**Plcxd3 – Phosphatidylinositol-specific phospholipase C, X domain containing 3, Rattus norvegicus**

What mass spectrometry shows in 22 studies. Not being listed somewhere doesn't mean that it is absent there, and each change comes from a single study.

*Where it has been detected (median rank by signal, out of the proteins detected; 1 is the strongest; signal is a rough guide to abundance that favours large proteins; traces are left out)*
medial amygdala | #760 of 4500 (1 study)
INS-1E cells | #1100 of 6300 (2 studies, 710 to 1500)
cerebellum molecular layer | #1100 of 5100 (1 study)
cerebellar white matter | #1200 of 4900 (1 study)
cerebral cortex | #1700 of 3900 (1 study)
brain | #1800 of 3900 (3 studies, 1000 to 2100)
frontal cortex | #2200 of 5800 (2 studies, 1500 to 2900)
neurointermediate lobe of pituitary | #2500 of 7400 (2 studies, 1800 to 3100)
hippocampus | #2200 of 4000 (7 studies, 950 to 3600)
neocortex | #2000 of 3300 (1 study)
INS-1 cells | #2800 of 5000 (1 study)
trigeminal ganglion | #3400 of 4800 (1 study)

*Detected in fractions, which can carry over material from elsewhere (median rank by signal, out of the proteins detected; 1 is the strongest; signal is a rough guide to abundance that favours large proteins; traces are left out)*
INS-1E cells, cytoplasm | #440 of 6800 (1 study)
frontal cortex, synaptosomes | #1500 of 6700 (1 study)

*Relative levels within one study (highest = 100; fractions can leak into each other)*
fractions of INS-1E cells: cytoplasm 100, whole 40, nucleus 4, membranes 2

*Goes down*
spontaneously hypertensive vs Wistar Kyoto rats, both 30 weeks old — frontal cortex of 30-week-old rats — 1.5× (n=4)
palmitate 0.4 mM (24 h) vs untreated — rat INS-1E insulinoma cells — 1.6× (n=2)

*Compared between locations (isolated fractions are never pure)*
cytoplasm vs total lysate — Rattus norvegicus INS-1E cells — 1.8× higher (n=3)
membrane fraction vs total lysate — Rattus norvegicus INS-1E cells — 21× lower (n=3)
nucleus vs total lysate — Rattus norvegicus INS-1E cells — 9× lower (n=3)